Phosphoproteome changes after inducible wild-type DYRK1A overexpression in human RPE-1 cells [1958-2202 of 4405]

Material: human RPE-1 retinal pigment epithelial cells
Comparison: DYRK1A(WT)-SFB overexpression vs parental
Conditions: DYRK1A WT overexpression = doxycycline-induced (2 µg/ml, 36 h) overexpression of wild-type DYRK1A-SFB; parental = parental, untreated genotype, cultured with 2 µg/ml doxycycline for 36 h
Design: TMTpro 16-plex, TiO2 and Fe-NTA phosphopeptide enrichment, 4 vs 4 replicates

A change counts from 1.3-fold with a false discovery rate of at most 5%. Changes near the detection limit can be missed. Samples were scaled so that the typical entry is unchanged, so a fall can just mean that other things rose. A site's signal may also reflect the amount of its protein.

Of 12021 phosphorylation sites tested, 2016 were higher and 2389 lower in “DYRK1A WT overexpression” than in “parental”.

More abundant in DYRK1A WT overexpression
ANKRD27 T1023 [Q96NW4]: 1.7-fold, 4/4 agree; TLE3 S263 and/or S267 [Q04726]: 1.7-fold, 4/4 agree; EP400 S315 [Q96L91]: 1.7-fold, 4/4 agree; ATP10D S977 [Q9P241]: 1.7-fold, 4/4 agree; ASAP1 S843 [Q9ULH1]: 1.7-fold, 4/4 agree; ZFC3H1 S655 [O60293]: 1.7-fold, 4/4 agree; ADD1 S12 [P35611]: 1.7-fold, 4/4 agree; SLC12A6 S1029 [Q9UHW9]: 1.7-fold, 4/4 agree; PACSIN3 S319 [Q9UKS6]: 1.7-fold, 4/4 agree; GRAMD2B S252 [Q96HH9]: 1.7-fold, 3/3 agree.
LMO7 S249 [Q8WWI1]: 1.7-fold, 4/4 agree; BPTF S1310 [Q12830]: 1.7-fold, 4/4 agree; ITPKC T336 [Q96DU7]: 1.7-fold, 4/4 agree; SLC23A2 S81 [Q9UGH3]: 1.7-fold, 4/4 agree; ABCC4 T646 [O15439]: 1.7-fold, 4/4 agree; ZC3HAV1 S492 [Q7Z2W4]: 1.7-fold, 4/4 agree; SLC23A2 T649 [Q9UGH3]: 1.7-fold, 4/4 agree; CHAMP1 S382 [Q96JM3]: 1.7-fold, 4/4 agree; CCDC6 S240 [Q16204]: 1.7-fold, 4/4 agree; RRBP1 S155 [Q9P2E9]: 1.7-fold, 4/4 agree.
BAG4 S179 [O95429]: 1.7-fold, 4/4 agree; KIAA0100 T125 [K7EQR3]: 1.7-fold, 4/4 agree; EML4 S146 [Q9HC35]: 1.7-fold, 4/4 agree; CALD1 S511 [Q05682]: 1.7-fold, 4/4 agree; PIK3C2A S259 [O00443]: 1.7-fold, 4/4 agree; BNC2 T7 [Q6ZN30]: 1.7-fold, 4/4 agree; PCF11 S487 [O94913]: 1.7-fold, 4/4 agree; MAP4 S928 [P27816]: 1.7-fold, 4/4 agree; ERBB2 S998 [P04626]: 1.7-fold, 4/4 agree; CDC42EP1 T34 [Q00587]: 1.7-fold, 4/4 agree.
SLC16A2 T80 [P36021]: 1.7-fold, 4/4 agree; FAT4 S4876 [Q6V0I7]: 1.7-fold, 4/4 agree; SRPK2 S497 [P78362]: 1.7-fold, 4/4 agree; SLC23A2 S78 [Q9UGH3]: 1.7-fold, 4/4 agree; LOC400499 S2450 [M0QZD8]: 1.7-fold, 4/4 agree; KIAA1671 S128 [Q9BY89]: 1.7-fold, 4/4 agree; SIM2 T366 [Q14190]: 1.7-fold, 4/4 agree; ZFAND5 S48 [O76080]: 1.7-fold, 4/4 agree; ATP2B4 S13 [P23634]: 1.7-fold, 4/4 agree; PML T409 [P29590]: 1.7-fold, 4/4 agree.
KAZN T333 [Q674X7]: 1.7-fold, 4/4 agree; SRPK2 S494 [P78362]: 1.7-fold, 4/4 agree; KCTD3 S808 [Q9Y597]: 1.7-fold, 4/4 agree; MAST2 S209 [Q6P0Q8]: 1.7-fold, 4/4 agree; TMBIM1 S81 [Q969X1]: 1.7-fold, 4/4 agree; ZC3H8 T32 [A0A0C4DGZ1]: 1.7-fold, 4/4 agree; ASAP1 T837 [Q9ULH1]: 1.7-fold, 4/4 agree; CCNYL1 S112 [Q8N7R7]: 1.7-fold, 4/4 agree; CASKIN2 S697 [Q8WXE0]: 1.7-fold, 4/4 agree; PARP4 S1227 [Q9UKK3]: 1.7-fold, 4/4 agree.
AHNAK S5448 [Q09666]: 1.7-fold, 4/4 agree; SLC4A7 S84 [Q9Y6M7]: 1.7-fold, 4/4 agree; MFSD5 T442 [Q6N075]: 1.7-fold, 4/4 agree; PRKCA S226 [P17252]: 1.7-fold, 4/4 agree; RBPMS T118 [Q93062]: 1.7-fold, 4/4 agree; PIEZO1 S1621 [Q92508]: 1.7-fold, 4/4 agree; C12orf43 S134 [F5H3K2]: 1.7-fold, 4/4 agree; RBMXL1 S351 [Q96E39]: 1.7-fold, 4/4 agree; SIPA1L1 S1181 [O43166]: 1.7-fold, 4/4 agree; SEC16A S1223 [O15027]: 1.7-fold, 4/4 agree.
IRF2BPL S334 [Q9H1B7]: 1.7-fold, 4/4 agree; PWP1 S50 [Q13610]: 1.7-fold, 4/4 agree; OFD1 S954 [O75665]: 1.7-fold, 4/4 agree; MPP2 S145 [Q14168]: 1.7-fold, 4/4 agree; KSR1 T425 [Q8IVT5]: 1.7-fold, 4/4 agree; ATXN2L S684 [Q8WWM7]: 1.7-fold, 4/4 agree; PPP1R9B S100 [Q96SB3]: 1.7-fold, 4/4 agree; MAST3 S146 [O60307]: 1.7-fold, 4/4 agree; WBP11 S237 [Q9Y2W2]: 1.7-fold, 4/4 agree; MYO18A S2005 [Q92614]: 1.7-fold, 4/4 agree.
DAB2IP S656 [H0Y3A3]: 1.7-fold, 4/4 agree; ADAR T601 [P55265]: 1.7-fold, 4/4 agree; DAAM1 T675 [Q9Y4D1]: 1.7-fold, 4/4 agree; MAST2 S806 [Q6P0Q8]: 1.7-fold, 4/4 agree; WWC2 T1004 [Q6AWC2]: 1.7-fold, 4/4 agree; LRBA S2496 [P50851]: 1.7-fold, 4/4 agree; BCLAF1 S690 [Q9NYF8]: 1.7-fold, 4/4 agree; HLA-A S356 [P04439]: 1.7-fold, 4/4 agree; RRAS2 S186 [P62070]: 1.7-fold, 4/4 agree; DYNC1H1 S4370 [Q14204]: 1.7-fold, 4/4 agree.
KIAA1671 S1224 [Q9BY89]: 1.7-fold, 4/4 agree; AAK1 S678 [Q2M2I8]: 1.7-fold, 4/4 agree; TMEM30A T360 [Q9NV96]: 1.7-fold, 4/4 agree; MSL1 S205 [Q68DK7]: 1.7-fold, 4/4 agree; IL6ST S667 [P40189]: 1.7-fold, 4/4 agree; PKD2 S812 [Q13563]: 1.7-fold, 4/4 agree; PPP1CA T320 [P62136]: 1.7-fold, 4/4 agree; PTPN13 S1033 [Q12923]: 1.7-fold, 4/4 agree; SYNPO S839 [Q8N3V7]: 1.7-fold, 4/4 agree; SLC12A4 S104 [Q9UP95]: 1.7-fold, 4/4 agree.
PEAK1 S648 [Q9H792]: 1.7-fold, 4/4 agree; RAPH1 S571 [Q70E73]: 1.7-fold, 4/4 agree; SNRNP70 S226 [P08621]: 1.7-fold, 4/4 agree; CTNND1 S352 [O60716]: 1.7-fold, 4/4 agree; TTC7A S697 [Q9ULT0]: 1.7-fold, 4/4 agree; PTDSS1 S417 [P48651]: 1.7-fold, 4/4 agree; AHNAK S4908 [Q09666]: 1.7-fold, 4/4 agree; PCDHGC3 S733 [Q9UN70]: 1.7-fold, 4/4 agree; PDZD8 S980 [Q8NEN9]: 1.7-fold, 4/4 agree; TRIP10 S296 [Q15642]: 1.7-fold, 4/4 agree.
PLEKHO1 S227 [Q53GL0]: 1.7-fold, 4/4 agree; SYNPO S754 [Q8N3V7]: 1.7-fold, 4/4 agree; ATXN2L S111 [Q8WWM7]: 1.7-fold, 4/4 agree; KRBA1 S101 [A5PL33]: 1.7-fold, 4/4 agree; GJA1 S306 [P17302]: 1.7-fold, 4/4 agree; ZC3H8 S59 [A0A0C4DGZ1]: 1.7-fold, 4/4 agree; ARID5A S463 [Q03989]: 1.7-fold, 4/4 agree; FAM83H S936 [Q6ZRV2]: 1.7-fold, 4/4 agree; RNF13 T380 [O43567]: 1.7-fold, 4/4 agree; LLGL1 S956 [A0A087WW77]: 1.7-fold, 4/4 agree.
BCR S1264 [P11274]: 1.7-fold, 4/4 agree; RAI14 S915 [Q9P0K7]: 1.7-fold, 4/4 agree; TGOLN2 S154 [O43493]: 1.7-fold, 4/4 agree; FLNB S2481 [O75369]: 1.7-fold, 4/4 agree; P4HB S88 [P07237]: 1.7-fold, 4/4 agree; GFPT1 S103 [Q06210]: 1.7-fold, 4/4 agree; PRKAB2 S184 [O43741]: 1.7-fold, 4/4 agree; SLC23A2 S646 [Q9UGH3]: 1.7-fold, 4/4 agree; STK11IP S761 [Q8N1F8]: 1.7-fold, 4/4 agree; BLTP1 T2605 [Q2LD37]: 1.7-fold, 4/4 agree.
KXD1 S166 [Q9BQD3]: 1.7-fold, 4/4 agree; PEAK1 S281 [Q9H792]: 1.7-fold, 4/4 agree.

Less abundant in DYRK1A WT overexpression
CEP170 S1522 [Q5SW79]: 2-fold, 4/4 agree; NUP35 S73 [Q8NFH5]: 2-fold, 4/4 agree; DDX39A T171 [O00148]: 2-fold, 4/4 agree; RAI1 S1122 [Q7Z5J4]: 2-fold, 4/4 agree; LTV1 S17 [Q96GA3]: 2-fold, 4/4 agree; KPNA2 S490 [P52292]: 2-fold, 4/4 agree; TCF4 S318 [P15884]: 2-fold, 4/4 agree; ARHGEF11 S1049 [O15085]: 2-fold, 4/4 agree; NFKB1 S893 [P19838]: 2-fold, 4/4 agree; BCL11A S625 and/or S630 [Q9H165]: 2-fold, 4/4 agree; TASOR2 S340 [Q5VWN6]: 2-fold, 4/4 agree; HMOX1 T252 [P09601]: 2-fold, 4/4 agree; INSYN2B S100 [A6NMK8]: 2-fold, 4/4 agree; SETD2 S131 [Q9BYW2]: 2-fold, 4/4 agree; HNRNPA1 S199 [P09651]: 2-fold, 4/4 agree.
LIG1 S819 [P18858]: 2-fold, 4/4 agree; SMPD4 S792 [Q9NXE4]: 2-fold, 4/4 agree; FLNC S2181 [Q14315]: 2-fold, 4/4 agree; CCDC18 S1353 [Q5T9S5]: 2-fold, 4/4 agree; CETN2 S14 [P41208]: 2-fold, 4/4 agree; EEF2 S279 [P13639]: 2-fold, 4/4 agree; SFPQ T687 [P23246]: 2-fold, 4/4 agree; NSRP1 T275 [Q9H0G5]: 2-fold, 4/4 agree; MSH3 S33 [P20585]: 2-fold, 4/4 agree; TMPO S250 [P42167]: 2-fold, 4/4 agree; SLBP S20 [Q14493]: 2-fold, 4/4 agree; ATRX S598 [P46100]: 2-fold, 4/4 agree; SMARCAD1 S79 [Q9H4L7]: 2-fold, 4/4 agree; SRFBP1 S203 [Q8NEF9]: 2-fold, 4/4 agree; ILF3 T592 [Q12906]: 2-fold, 4/4 agree.
RMI1 S284 [Q9H9A7]: 2-fold, 4/4 agree; MSH6 S79 [P52701]: 2-fold, 4/4 agree; RACGAP1 S206 [Q9H0H5]: 2-fold, 4/4 agree; CABIN1 S66 [Q9Y6J0]: 2-fold, 4/4 agree; SMTN S304 [P53814]: 2-fold, 4/4 agree; LRWD1 S251 [Q9UFC0]: 2-fold, 4/4 agree; TLN1 S425 [Q9Y490]: 2-fold, 4/4 agree; MICAL3 S1704 [Q7RTP6]: 2-fold, 4/4 agree; BRD1 S128 [O95696]: 2-fold, 4/4 agree; ASXL2 S395 [Q76L83]: 2-fold, 4/4 agree; PFN1 T39 [P07737]: 2-fold, 4/4 agree; PNN S66 [Q9H307]: 2-fold, 4/4 agree; HNRNPA2B1 S324 [P22626]: 2-fold, 4/4 agree; OSBPL3 S425 [Q9H4L5]: 2-fold, 4/4 agree; CPSF4 S212 [O95639]: 2-fold, 4/4 agree.
MARCKS S27 [P29966]: 2-fold, 4/4 agree; ERCC6L S820 [Q2NKX8]: 2-fold, 4/4 agree; DPYSL3 S472 [Q14195]: 2-fold, 4/4 agree; ZNF827 S207 [Q17R98]: 2-fold, 4/4 agree; RGL2 S13 [O15211]: 2-fold, 4/4 agree; SPAG9 S265 and/or S268 [O60271]: 2-fold, 4/4 agree; MLLT4 S175 [A8MQ02]: 2-fold, 4/4 agree; PRC1 S4 [O43663]: 2-fold, 4/4 agree; NIPBL S284 [Q6KC79]: 2-fold, 4/4 agree; MECP2 S229 [P51608]: 2-fold, 4/4 agree; HNRNPA1 S368 [P09651]: 2-fold, 4/4 agree; HIRIP3 S160 [Q9BW71]: 2-fold, 4/4 agree; SIN3A S10 [Q96ST3]: 2-fold, 4/4 agree; AHNAK S5321 [Q09666]: 2-fold, 4/4 agree; CCDC9B S392 [Q6ZUT6]: 2-fold, 4/4 agree.
RACGAP1 S203 [Q9H0H5]: 2-fold, 4/4 agree; KLC2 S615 [Q9H0B6]: 2-fold, 4/4 agree; MAP7D1 S534 [Q3KQU3]: 2-fold, 4/4 agree; IRS1 S1100 [P35568]: 2-fold, 4/4 agree; RBBP7 T143 [Q16576]: 2-fold, 4/4 agree; TAF3 S278 [Q5VWG9]: 2-fold, 4/4 agree; PDCD11 S1498 [Q14690]: 2-fold, 4/4 agree; PSIP1 T141 [O75475]: 2-fold, 4/4 agree; NUP205 S1939 [Q92621]: 2-fold, 4/4 agree; EPB41 S85 [P11171]: 2-fold, 4/4 agree; MYEF2 S481 [Q9P2K5]: 2-fold, 4/4 agree; SUZ12 S541 [Q15022]: 2-fold, 4/4 agree; MRFAP1L2 S18 [B2RBV5]: 2-fold, 4/4 agree; ARHGAP29 S499 [Q52LW3]: 2-fold, 4/4 agree; ZC3H13 S64 [Q5T200]: 2-fold, 4/4 agree.
MAP7D3 S441 [Q8IWC1]: 2-fold, 4/4 agree; LIN9 S65 [Q5TKA1]: 2-fold, 4/4 agree; NSD3 T148 [Q9BZ95]: 2-fold, 4/4 agree; CIT S1939 [O14578]: 2-fold, 4/4 agree; NUP85 S652 [Q9BW27]: 2-fold, 4/4 agree; RBMX S315 [P38159]: 2-fold, 4/4 agree; NOP9 S7 [Q86U38]: 2-fold, 4/4 agree; AKAP12 S514 [Q02952]: 2-fold, 4/4 agree; RPL30 S10 [P62888]: 2-fold, 3/3 agree; INCENP T424 [Q9NQS7]: 2-fold, 4/4 agree; MASTL S370 [Q96GX5]: 2-fold, 4/4 agree; ZNF800 S647 [Q2TB10]: 2-fold, 4/4 agree; KLF16 S108 [Q9BXK1]: 2-fold, 4/4 agree; HDAC5 S661 [Q9UQL6]: 2-fold, 4/4 agree; CLIP2 S292 [Q9UDT6]: 2-fold, 4/4 agree.
TMPO T74 [P42167]: 2-fold, 4/4 agree; HTATSF1 S389 [O43719]: 2-fold, 4/4 agree; NIPBL S306 [Q6KC79]: 2-fold, 3/3 agree; AHCTF1 S1232 [Q8WYP5]: 2-fold, 4/4 agree; HN1L S116 [H3BU16]: 2-fold, 4/4 agree; MAPK14 Y182 [Q16539]: 2-fold, 4/4 agree; RIF1 S1008 [Q5UIP0]: 2-fold, 4/4 agree; AGFG1 T177 [P52594]: 2-fold, 4/4 agree; C1orf174 S148 [Q8IYL3]: 2-fold, 4/4 agree; SMC4 S28 [Q9NTJ3]: 2-fold, 4/4 agree; RANBP2 T2153 [P49792]: 2-fold, 4/4 agree; MCM3 S672 [P25205]: 2-fold, 4/4 agree; EBNA1BP2 S270 [Q99848]: 2-fold, 4/4 agree; TMPO S168 [P42167]: 2-fold, 4/4 agree; ARHGAP29 T534 [Q52LW3]: 2-fold, 2/2 agree.
DPYSL3 S518 [Q14195]: 2-fold, 3/3 agree; PDCD11 T437 [Q14690]: 1.9-fold, 4/4 agree; MCMBP S154 [Q9BTE3]: 1.9-fold, 4/4 agree; MAML1 T300 [Q92585]: 1.9-fold, 4/4 agree; IQGAP3 S1424 [Q86VI3]: 1.9-fold, 4/4 agree; TP53BP1 S975 [Q12888]: 1.9-fold, 4/4 agree; HNRNPA3 S375 [P51991]: 1.9-fold, 4/4 agree; EXOC1 S470 [Q9NV70]: 1.9-fold, 4/4 agree; RANBP2 S128 [P49792]: 1.9-fold, 4/4 agree; CASP8AP2 T1549 and/or T1552 [Q9UKL3]: 1.9-fold, 4/4 agree; DPYSL2 S518 [Q16555]: 1.9-fold, 4/4 agree; ZMYND8 S475 [Q9ULU4]: 1.9-fold, 4/4 agree; KNL1 S1773 [Q8NG31]: 1.9-fold, 4/4 agree; SART1 T430 [O43290]: 1.9-fold, 4/4 agree; ZNF687 S1106 [Q8N1G0]: 1.9-fold, 4/4 agree.
HMGA2 S44 [P52926]: 1.9-fold, 4/4 agree; ZC3HC1 S395 [Q86WB0]: 1.9-fold, 4/4 agree; PRDM2 S747 [Q13029]: 1.9-fold, 4/4 agree.